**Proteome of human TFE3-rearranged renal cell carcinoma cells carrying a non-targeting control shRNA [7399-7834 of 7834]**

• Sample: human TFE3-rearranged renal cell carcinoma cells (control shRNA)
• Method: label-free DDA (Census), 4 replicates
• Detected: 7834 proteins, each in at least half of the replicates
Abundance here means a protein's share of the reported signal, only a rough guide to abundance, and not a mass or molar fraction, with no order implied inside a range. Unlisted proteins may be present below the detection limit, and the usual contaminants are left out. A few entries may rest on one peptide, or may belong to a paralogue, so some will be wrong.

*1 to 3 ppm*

| Symbol | Name |
| --- | --- |
| AAMDC | Mth938 domain-containing protein |
| ABCA5 | Cholesterol transporter ABCA5 |
| ABHD13 | Protein ABHD13 |
| ABT1 | Activator of basal transcription 1 |
| ACTR6 | Actin-related protein 6 |
| ADAM22 | Disintegrin and metalloproteinase domain-containing protein 22 |
| ADAMTS13 | A disintegrin and metalloproteinase with thrombospondin motifs 13 |
| ADCY3 | Adenylate cyclase type 3 |
| AKR7A3 | Aldo-keto reductase family 7 member A3 |
| ALDH3B1 | Aldehyde dehydrogenase family 3 member B1 |
| ALG12 | Dol-P-Man:Man(7)GlcNAc(2)-PP-Dol alpha-1,6-mannosyltransferase |
| ANAPC16 | Anaphase-promoting complex subunit 16 |
| ANKRD44 | Serine/threonine-protein phosphatase 6 regulatory ankyrin repeat subunit B |
| AP5Z1 | AP-5 complex subunit zeta-1 |
| APBB1IP | Amyloid beta A4 precursor protein-binding family B member 1-interacting protein |
| ARL14EP | ARL14 effector protein |
| ARLN | Sarcoplasmic/endoplasmic reticulum calcium ATPase regulator ARLN |
| ARRB1 | Beta-arrestin-1 |
| ASRGL1 | Isoaspartyl peptidase/L-asparaginase |
| ATG12 | Ubiquitin-like protein ATG12 |
| ATG14 | Beclin 1-associated autophagy-related key regulator |
| ATP23 | Mitochondrial inner membrane protease ATP23 homolog |
| AZI2 | 5-azacytidine-induced protein 2 |
| B4GALT4 | Beta-1,4-galactosyltransferase 4 |
| B4GALT5 | Beta-1,4-galactosyltransferase 5 |
| BTD | Biotinidase |
| C11orf52 | Uncharacterized protein C11orf52 |
| C1orf52 | UPF0690 protein C1orf52 |
| C1S | Complement C1s subcomponent |
| CA13 | Carbonic anhydrase 13 |
| CAMK1D | Calcium/calmodulin-dependent protein kinase type 1D |
| CDAN1 | Codanin-1 |
| CDC26 | Anaphase-promoting complex subunit CDC26 |
| CDYL2 | Chromodomain Y-like protein 2 |
| CHMP4C | Charged multivesicular body protein 4c |
| CNK3/IPCEF1 | CNK3/IPCEF1 fusion protein |
| COL1A2 | Collagen alpha-2(I) chain |
| COL8A1 | Collagen alpha-1(VIII) chain |
| COX18 | Cytochrome c oxidase assembly protein COX18, mitochondrial |
| CSF1 | Macrophage colony-stimulating factor 1 |
| CSRP3 | Cysteine and glycine-rich protein 3 |
| CTTNBP2 | Cortactin-binding protein 2 |
| CYP1B1 | Cytochrome P450 1B1 |
| DHRS4L1 | Putative dehydrogenase/reductase SDR family member 4-like 1 |
| DMAC2 | Distal membrane-arm assembly complex protein 2 |
| DNAJB5 | DnaJ homolog subfamily B member 5 |
| DYRK1B | Dual specificity tyrosine-phosphorylation-regulated kinase 1B |
| E2F4 | Transcription factor E2F4 |
| EBP | 3-beta-hydroxysteroid-Delta(8),Delta(7)-isomerase |
| ELOVL7 | Very long chain fatty acid elongase 7 |
| ELP5 | Elongator complex protein 5 |
| EMB | Embigin |
| FANCG | Fanconi anemia group G protein |
| FBXL6 | F-box/LRR-repeat protein 6 |
| FGFR4 | Fibroblast growth factor receptor 4 |
| FKBP14 | Peptidyl-prolyl cis-trans isomerase FKBP14 |
| FKBP7 | Peptidyl-prolyl cis-trans isomerase FKBP7 |
| FLVCR2 | Choline/ethanolamine transporter FLVCR2 |
| FOXP4 | Forkhead box protein P4 |
| FRA10AC1 | Protein FRA10AC1 |
| GALNT16 | Polypeptide N-acetylgalactosaminyltransferase 16 |
| GALNT5 | Polypeptide N-acetylgalactosaminyltransferase 5 |
| GLIPR1L2 | GLIPR1-like protein 2 |
| GPANK1 | G patch domain and ankyrin repeat-containing protein 1 |
| GPN2 | GPN-loop GTPase 2 |
| GPR183 | G-protein coupled receptor 183 |
| GRB10 | Growth factor receptor-bound protein 10 |
| GRID2 | Glutamate receptor ionotropic, delta-2 |
| GYS2 | Glycogen [starch] synthase, liver |
| HOXA10 | Homeobox protein Hox-A10 |
| IDH3G | Isocitrate dehydrogenase [NAD] subunit gamma, mitochondrial |
| IDI2 | Isopentenyl-diphosphate delta-isomerase 2 |
| IFT57 | Intraflagellar transport protein 57 homolog |
| INO80C | INO80 complex subunit C |
| INO80D | INO80 complex subunit D |
| INVS | Inversin |
| IRAK1 | Interleukin-1 receptor-associated kinase 1 |
| ISG20 | Interferon-stimulated gene 20 kDa protein |
| ITGB3BP | Centromere protein R |
| KAZN | Kazrin |
| KCNK6 | Potassium channel subfamily K member 6 |
| KLHL8 | Kelch-like protein 8 |
| KMT5A | N-lysine methyltransferase KMT5A |
| LATS2 | Serine/threonine-protein kinase LATS2 |
| LRIG1 | Leucine-rich repeats and immunoglobulin-like domains protein 1 |
| LRRC58 | Leucine-rich repeat-containing protein 58 |
| LRRC8B | Volume-regulated anion channel subunit LRRC8B |
| LYRM4 | LYR motif-containing protein 4 |
| MARCHF7 | E3 ubiquitin-protein ligase MARCHF7 |
| MCOLN1 | Mucolipin-1 |
| MCRIP1 | Mapk-regulated corepressor-interacting protein 1 |
| MCRIP2 | MAPK regulated corepressor interacting protein 2 |
| Mgu | Uroporphyrinogen-III synthase |
| MIGA2 | Mitoguardin 2 |
| MINDY3 | Ubiquitin carboxyl-terminal hydrolase MINDY-3 |
| MSC | Musculin |
| MTF1 | Metal regulatory transcription factor 1 |
| MUTYH | Adenine DNA glycosylase |
| NAB1 | NGFI-A-binding protein 1 |
| NBR1 | Next to BRCA1 gene 1 protein |
| NDFIP2 | NEDD4 family-interacting protein 2 |
| NEGR1 | Neuronal growth regulator 1 |
| NHLRC3 | NHL repeat-containing protein 3 |
| NLRP13 | NACHT, LRR and PYD domains-containing protein 13 |
| NOTCH2NLC | Notch homolog 2 N-terminal-like protein C |
| NR1H2 | Oxysterols receptor LXR-beta |
| NT5C3B | 7-methylguanosine phosphate-specific 5'-nucleotidase |
| NUDT12 | NAD-capped RNA hydrolase NUDT12 |
| OR4F5 | Olfactory receptor 4F5 |
| ORAI1 | Calcium release-activated calcium channel protein 1 |
| PCBD2 | Pterin-4-alpha-carbinolamine dehydratase 2 |
| PCGF2 | Polycomb group RING finger protein 2 |
| PCLAF | PCNA-associated factor |
| PHTF2 | Protein PHTF2 |
| PHYHD1 | Phytanoyl-CoA dioxygenase domain-containing protein 1 |
| PLEKHJ1 | Pleckstrin homology domain-containing family J member 1 |
| PLLP | Plasmolipin |
| PNPO | Pyridoxine-5'-phosphate oxidase |
| POLK | DNA polymerase kappa |
| POLR2L | DNA-directed RNA polymerases I, II, and III subunit RPABC5 |
| POLR3K | DNA-directed RNA polymerase III subunit RPC10 |
| POT1 | Protection of telomeres protein 1 |
| PPCS | Phosphopantothenate--cysteine ligase |
| PPP2R5B | Serine/threonine-protein phosphatase 2A 56 kDa regulatory subunit beta isoform |
| PPP6R2 | Serine/threonine-protein phosphatase 6 regulatory subunit 2 |
| PRSS23 | Serine protease 23 |
| PTTG2 | Securin-2 |
| RAB3IP | Rab-3A-interacting protein |
| RAD54L2 | Helicase ARIP4 |
| RADX | RPA-related protein RADX |
| RAMAC | RNA guanine-N7 methyltransferase activating subunit |
| RCE1 | CAAX prenyl protease 2 |
| RHOF | Rho-related GTP-binding protein RhoF |
| RHPN2 | Rhophilin-2 |
| RIT1 | GTP-binding protein Rit1 |
| RNF13 | E3 ubiquitin-protein ligase RNF13 |
| RNF181 | E3 ubiquitin-protein ligase RNF181 |
| RPGR | X-linked retinitis pigmentosa GTPase regulator |
| RRN3 | RNA polymerase I-specific transcription initiation factor RRN3 |
| RTCA | RNA 3'-terminal phosphate cyclase |
| SATB2 | DNA-binding protein SATB2 |
| SEMA6A | Semaphorin-6A |
| SEPHS2 | Selenide, water dikinase 2 |
| SERPINE2 | Glia-derived nexin |
| SFXN5 | Sideroflexin-5 |
| SIK3 | Serine/threonine-protein kinase SIK3 |
| SLBP | Histone RNA hairpin-binding protein |
| SLC35F6 | Solute carrier family 35 member F6 |
| SLC39A3 | Zinc transporter ZIP3 |
| SLC5A9 | Sodium/glucose cotransporter 4 |
| SLFN14 | Protein SLFN14 |
| SNX24 | Sorting nexin-24 |
| SPC25 | Kinetochore protein Spc25 |
| SUFU | Suppressor of fused homolog |
| SUSD1 | Sushi domain-containing protein 1 |
| TBC1D22B | TBC1 domain family member 22B |
| TEX30 | Testis-expressed protein 30 |
| TFCP2 | Alpha-globin transcription factor CP2 |
| TFDP1 | Transcription factor Dp-1 |
| THUMPD3 | tRNA (guanine(6)-N(2))-methyltransferase THUMP3 |
| TIMP1 | Metalloproteinase inhibitor 1 |
| TMCO3 | Transmembrane and coiled-coil domain-containing protein 3 |
| TMEM39A | Transmembrane protein 39A |
| TRAPPC1 | Trafficking protein particle complex subunit 1 |
| TRIM37 | E3 ubiquitin-protein ligase TRIM37 |
| TRMT61A | tRNA (adenine(58)-N(1))-methyltransferase catalytic subunit TRMT61A |
| TSR3 | 18S rRNA aminocarboxypropyltransferase |
| TTC7B | Tetratricopeptide repeat protein 7B |
| UAP1L1 | UDP-N-acetylhexosamine pyrophosphorylase-like protein 1 |
| UBE2D4 | Ubiquitin-conjugating enzyme E2 D4 |
| UBL3 | Ubiquitin-like protein 3 |
| UCK2 | Uridine-cytidine kinase 2 |
| UEVLD | Ubiquitin-conjugating enzyme E2 variant 3 |
| USP20 | Ubiquitin carboxyl-terminal hydrolase 20 |
| UTP23 | rRNA-processing protein UTP23 homolog |
| VMP1 | Vacuole membrane protein 1 |
| WDR53 | WD repeat-containing protein 53 |
| WNK3 | Serine/threonine-protein kinase WNK3 |
| WWTR1 | WW domain-containing transcription regulator protein 1 |
| YRDC | Threonylcarbamoyl-AMP synthase |
| ZBTB38 | Zinc finger and BTB domain-containing protein 38 |
| ZBTB7A | Zinc finger and BTB domain-containing protein 7A |
| ZHX1 | Zinc fingers and homeoboxes protein 1 |
| ZMAT3 | Zinc finger matrin-type protein 3 |
| ZNF579 | Zinc finger protein 579 |

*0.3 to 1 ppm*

| Gene | Protein |
| --- | --- |
| ACVRL1 | Activin receptor type-1-like |
| ADI1 | Acireductone dioxygenase |
| AMACR | Alpha-methylacyl-CoA racemase |
| ANGPTL6 | Angiopoietin-related protein 6 |
| AP4S1 | AP-4 complex subunit sigma-1 |
| ARHGAP27 | Rho GTPase-activating protein 27 |
| ATG13 | Autophagy-related protein 13 |
| ATP5MF | ATP synthase F(0) complex subunit f, mitochondrial |
| ATP6V1G2 | V-type proton ATPase subunit G 2 |
| BARD1 | BRCA1-associated RING domain protein 1 |
| BCAS3 | BCAS3 microtubule associated cell migration factor |
| BHMT2 | S-methylmethionine--homocysteine S-methyltransferase BHMT2 |
| BLOC1S3 | Biogenesis of lysosome-related organelles complex 1 subunit 3 |
| BLOC1S5 | Biogenesis of lysosome-related organelles complex 1 subunit 5 |
| BMP1 | Bone morphogenetic protein 1 |
| BOLA3 | BolA-like protein 3 |
| BPIFB3 | BPI fold-containing family B member 3 |
| C1orf115 | Required for drug-induced death protein 1 |
| C1orf167 | Uncharacterized protein C1orf167 |
| CBARP | Voltage-dependent calcium channel beta subunit-associated regulatory protein |
| CBX2 | Chromobox protein homolog 2 |
| CCDC138 | Coiled-coil domain-containing protein 138 |
| CCNA2 | Cyclin-A2 |
| CDC25C | M-phase inducer phosphatase 3 |
| CENPN | Centromere protein N |
| CEP164 | Centrosomal protein of 164 kDa |
| CIB1 | Calcium and integrin-binding protein 1 |
| CKLF | Chemokine-like factor |
| CLIC5 | Chloride intracellular channel protein 5 |
| CLIP4 | CAP-Gly domain-containing linker protein 4 |
| CLN3 | Battenin |
| CMBL | Carboxymethylenebutenolidase homolog |
| COMMD9 | COMM domain-containing protein 9 |
| CORO1A | Coronin-1A |
| CP | Ceruloplasmin |
| CRLS1 | Cardiolipin synthase (CMP-forming) |
| CTNNBIP1 | Beta-catenin-interacting protein 1 |
| CTU2 | Cytoplasmic tRNA 2-thiolation protein 2 |
| CYB561 | Transmembrane ascorbate-dependent reductase CYB561 |
| DCUN1D2 | DCN1-like protein 2 |
| DENND5B | DENN domain-containing protein 5B |
| DNAJA4 | DnaJ homolog subfamily A member 4 |
| DNAJB9 | DnaJ homolog subfamily B member 9 |
| DOLK | Dolichol kinase |
| DPYD | Dihydropyrimidine dehydrogenase [NADP(+)] |
| EFNB2 | Ephrin-B2 |
| EFR3B | Protein EFR3 homolog B |
| EXOSC5 | Exosome complex component RRP46 |
| FAM124A | Protein FAM124A |
| FAM219B | Protein FAM219B |
| FAM30A | Putative uncharacterized protein FAM30A |
| FANCL | E3 ubiquitin-protein ligase FANCL |
| FBRS | Probable fibrosin-1 |
| FBXW4 | F-box/WD repeat-containing protein 4 |
| FIRRM | FIGNL1-interacting regulator of recombination and mitosis |
| FLAD1 | FAD synthase |
| GAN | Gigaxonin |
| GCA | Grancalcin |
| GCNT1 | Beta-1,3-galactosyl-O-glycosyl-glycoprotein beta-1,6-N-acetylglucosaminyltransferase |
| GRAMD4 | GRAM domain-containing protein 4 |
| HBEGF | Proheparin-binding EGF-like growth factor |
| HDHD2 | Haloacid dehalogenase-like hydrolase domain-containing protein 2 |
| HGF | Hepatocyte growth factor |
| HOMER1 | Homer protein homolog 1 |
| HOMER2 | Homer protein homolog 2 |
| IFNAR1 | Interferon alpha/beta receptor 1 |
| IL18 | Interleukin-18 |
| INPP4B | Inositol polyphosphate 4-phosphatase type II |
| IRF5 | Interferon regulatory factor 5 |
| JOSD1 | Josephin-1 |
| KLF16 | Krueppel-like factor 16 |
| KLHL22 | Kelch-like protein 22 |
| KMT2B | Histone-lysine N-methyltransferase 2B |
| KRBA1 | Protein KRBA1 |
| LENG1 | Leukocyte receptor cluster member 1 |
| LETM2 | LETM1 domain-containing protein LETM2, mitochondrial |
| LIN37 | Protein lin-37 homolog |
| LIPT1 | Lipoyl amidotransferase LIPT1, mitochondrial |
| LITAF | Lipopolysaccharide-induced tumor necrosis factor-alpha factor |
| LOXL1 | Lysyl oxidase homolog 1 |
| LRIG3 | Leucine-rich repeats and immunoglobulin-like domains protein 3 |
| LZTR1 | Leucine-zipper-like transcriptional regulator 1 |
| MAD2L1 | Mitotic spindle assembly checkpoint protein MAD2A |
| MAML2 | Mastermind-like protein 2 |
| MANBA | Beta-mannosidase |
| MARVELD2 | MARVEL domain-containing protein 2 |
| MBP | Myelin basic protein |
| MBTD1 | MBT domain-containing protein 1 |
| MCEE | Methylmalonyl-CoA epimerase, mitochondrial |
| MIF4GD | MIF4G domain-containing protein |
| MISP | Mitotic interactor and substrate of PLK1 |
| MLST8 | Target of rapamycin complex subunit LST8 |
| MMP17 | Matrix metalloproteinase-17 |
| MRPS24 | Small ribosomal subunit protein uS3m |
| MT-CO1 | Cytochrome c oxidase subunit 1 |
| MT-ND1 | NADH-ubiquinone oxidoreductase chain 1 |
| NAA38 | N-alpha-acetyltransferase 38, NatC auxiliary subunit |
| NAT1 | Arylamine N-acetyltransferase 1 |
| NCBP2AS2 | Protein NCBP2AS2 |
| NCOA4 | Nuclear receptor coactivator 4 |
| NECAP1 | Adaptin ear-binding coat-associated protein 1 |
| NIPA2 | Magnesium transporter NIPA2 |
| NIPAL4 | Magnesium transporter NIPA4 |
| NPM3 | Nucleoplasmin-3 |
| NR2C2AP | Nuclear receptor 2C2-associated protein |
| NRSN2 | Neurensin-2 |
| NSMCE1 | Non-structural maintenance of chromosomes element 1 homolog |
| OPLAH | 5-oxoprolinase |
| PAFAH1B2 | Platelet-activating factor acetylhydrolase IB subunit alpha2 |
| PAN2 | PAN2-PAN3 deadenylation complex catalytic subunit PAN2 |
| PBLD | Phenazine biosynthesis-like domain-containing protein |
| PBX2 | Pre-B-cell leukemia transcription factor 2 |
| PCGF6 | Polycomb group RING finger protein 6 |
| PDCL | Phosducin-like protein |
| PECR | Peroxisomal trans-2-enoyl-CoA reductase |
| PGAP2 | Acyltransferase PGAP2 |
| PGAP4 | GPI-N-acetylgalactosamine transferase PGAP4 |
| PHAF1 | Phagosome assembly factor 1 |
| PIK3CB | Phosphatidylinositol 4,5-bisphosphate 3-kinase catalytic subunit beta isoform |
| PKIG | cAMP-dependent protein kinase inhibitor gamma |
| PLEKHM1 | Pleckstrin homology domain-containing family M member 1 |
| PLPP6 | Polyisoprenoid diphosphate/phosphate phosphohydrolase PLPP6 |
| POC1B | POC1 centriolar protein homolog B |
| POLD4 | DNA polymerase delta subunit 4 |
| PPP1R14C | Protein phosphatase 1 regulatory subunit 14C |
| PRMT9 | Protein arginine N-methyltransferase 9 |
| PRUNE1 | Exopolyphosphatase PRUNE1 |
| PYROXD1 | Pyridine nucleotide-disulfide oxidoreductase domain-containing protein 1 |
| R3HDM2 | R3H domain-containing protein 2 |
| RAB11FIP2 | Rab11 family-interacting protein 2 |
| RAB28 | Ras-related protein Rab-28 |
| RASSF8 | Ras association domain-containing protein 8 |
| RDH5 | Retinol dehydrogenase 5 |
| RNF123 | E3 ubiquitin-protein ligase RNF123 |
| RNF130 | E3 ubiquitin-protein ligase RNF130 |
| RNFT1 | E3 ubiquitin-protein ligase RNFT1 |
| RP9 | Retinitis pigmentosa 9 protein |
| RPUSD3 | Mitochondrial mRNA pseudouridine synthase RPUSD3 |
| RTN4R | Reticulon-4 receptor |
| RUNDC3B | RUN domain-containing protein 3B |
| SCRN3 | Secernin-3 |
| SEMG1 | Semenogelin-1 |
| SH2D3C | SH2 domain-containing protein 3C |
| SHFL | Shiftless antiviral inhibitor of ribosomal frameshifting protein |
| SHROOM1 | Protein Shroom1 |
| SLC1A1 | Excitatory amino acid transporter 3 |
| SLC26A9 | Solute carrier family 26 member 9 |
| SLC49A4 | Solute carrier family 49 member 4 |
| SLC6A12 | Sodium- and chloride-dependent betaine transporter |
| SLC9B2 | Sodium/hydrogen exchanger 9B2 |
| SMAGP | Small cell adhesion glycoprotein |
| SMIM26 | Small integral membrane protein 26 |
| SMYD2 | N-lysine methyltransferase SMYD2 |
| SMYD3 | Histone-lysine N-methyltransferase SMYD3 |
| SNTA1 | Alpha-1-syntrophin |
| SOS1 | Son of sevenless homolog 1 |
| SRGN | Serglycin |
| SSNA1 | Microtubule nucleation factor SSNA1 |
| STN1 | CST complex subunit STN1 |
| SUPT4H1 | Transcription elongation factor SPT4 |
| SYT11 | Synaptotagmin-11 |
| TAF1A | TATA box-binding protein-associated factor RNA polymerase I subunit A |
| TAF4B | Transcription initiation factor TFIID subunit 4B |
| TDG | G/T mismatch-specific thymine DNA glycosylase |
| TENT2 | Poly(A) RNA polymerase GLD2 |
| TFEC | Transcription factor EC |
| TLCD1 | TLC domain-containing protein 1 |
| TMEM260 | Protein O-mannosyl-transferase TMEM260 |
| TMEM54 | Transmembrane protein 54 |
| TRAM1L1 | Translocating chain-associated membrane protein 1-like 1 |
| TRIM9 | E3 ubiquitin-protein ligase TRIM9 |
| TSEN15 | tRNA-splicing endonuclease subunit Sen15 |
| TSPO | Translocator protein |
| TSR2 | Pre-rRNA-processing protein TSR2 homolog |
| TTC9C | Tetratricopeptide repeat protein 9C |
| TTMP | TPA-induced transmembrane protein |
| UBA7 | Ubiquitin-like modifier-activating enzyme 7 |
| UBE2G1 | Ubiquitin-conjugating enzyme E2 G1 |
| UBE2L6 | Ubiquitin/ISG15-conjugating enzyme E2 L6 |
| UBE2S | Ubiquitin-conjugating enzyme E2 S |
| UPRT | Uracil phosphoribosyltransferase homolog |
| WDCP | WD repeat and coiled-coil-containing protein |
| ZC3HAV1L | Zinc finger CCCH-type antiviral protein 1-like |
| ZCCHC10 | Zinc finger CCHC domain-containing protein 10 |
| ZDHHC2 | Palmitoyltransferase ZDHHC2 |
| ZKSCAN4 | Zinc finger protein with KRAB and SCAN domains 4 |
| ZNF10 | Zinc finger protein 10 |
| ZNF124 | Zinc finger protein 124 |
| ZNF3 | Zinc finger protein 3 |
| ZNF385A | Zinc finger protein 385A |
| ZNF444 | Zinc finger protein 444 |
| ZNF483 | Zinc finger protein 483 |
| ZNF581 | Zinc finger protein 581 |
| ZNF629 | Zinc finger protein 629 |
| ZNF652 | Zinc finger protein 652 |
| ZNHIT1 | Zinc finger HIT domain-containing protein 1 |

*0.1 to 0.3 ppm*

| Gene | Description |
| --- | --- |
| ACE | Angiotensin-converting enzyme |
| AKR1C1 | Aldo-keto reductase family 1 member C1 |
| AKT1S1 | Proline-rich AKT1 substrate 1 |
| ANAPC11 | Anaphase-promoting complex subunit 11 |
| AP4M1 | AP-4 complex subunit mu-1 |
| BPHL | Serine hydrolase BPHL |
| CDK15 | Cyclin-dependent kinase 15 |
| CTSO | Cathepsin O |
| CUL9 | Cullin-9 |
| CXADR | Coxsackievirus and adenovirus receptor |
| DYNC2I2 | Cytoplasmic dynein 2 intermediate chain 2 |
| ECM1 | Extracellular matrix protein 1 |
| EGFL7 | Epidermal growth factor-like protein 7 |
| ENOPH1 | Enolase-phosphatase E1 |
| ETS1 | Protein C-ets-1 |
| FGFR3 | Fibroblast growth factor receptor 3 |
| FRMD1 | FERM domain-containing protein 1 |
| HIF1AN | Hypoxia-inducible factor 1-alpha inhibitor |
| HOXD4 | Homeobox protein Hox-D4 |
| INO80B | INO80 complex subunit B |
| KCTD14 | BTB/POZ domain-containing protein KCTD14 |
| MAD2L1BP | MAD2L1-binding protein |
| MAL2 | Protein MAL2 |
| MED11 | Mediator of RNA polymerase II transcription subunit 11 |
| MVK | Mevalonate kinase |
| MYNN | Myoneurin |
| NGRN | Neugrin |
| NTNG1 | Netrin-G1 |
| NUAK1 | NUAK family SNF1-like kinase 1 |
| NUP58 | Nucleoporin p58/p45 |
| PRPF39 | Pre-mRNA-processing factor 39 |
| PRTFDC1 | Phosphoribosyltransferase domain-containing protein 1 |
| PTGER2 | Prostaglandin E2 receptor EP2 subtype |
| RABIF | Guanine nucleotide exchange factor MSS4 |
| RBM18 | Probable RNA-binding protein 18 |
| REEP2 | Receptor expression-enhancing protein 2 |
| SLC39A8 | Metal cation symporter ZIP8 |
| SLC46A3 | Lysosomal proton-coupled steroid conjugate and bile acid symporter SLC46A3 |
| SPINDOC | Spindlin interactor and repressor of chromatin-binding protein |
| TMBIM1 | Protein lifeguard 3 |
| TMEM14C | Transmembrane protein 14C |
| TMLHE | Trimethyllysine dioxygenase, mitochondrial |
| TRIM14 | Tripartite motif-containing protein 14 |
| TTL | Tubulin--tyrosine ligase |
| UBASH3B | Ubiquitin-associated and SH3 domain-containing protein B |
| UCK1 | Uridine-cytidine kinase 1 |
| WBP1L | WW domain binding protein 1-like |
| XRCC3 | DNA repair protein XRCC3 |
| ZMIZ1 | Zinc finger MIZ domain-containing protein 1 |
| ZMIZ2 | Zinc finger MIZ domain-containing protein 2 |
| ZSCAN26 | Zinc finger and SCAN domain-containing protein 26 |

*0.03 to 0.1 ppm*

| Gene name | Protein name |
| --- | --- |
| CREB3L1 | Cyclic AMP-responsive element-binding protein 3-like protein 1 |
| F2R | Proteinase-activated receptor 1 |
| GPS2 | G protein pathway suppressor 2 |
| PYROXD2 | Pyridine nucleotide-disulfide oxidoreductase domain-containing protein 2 |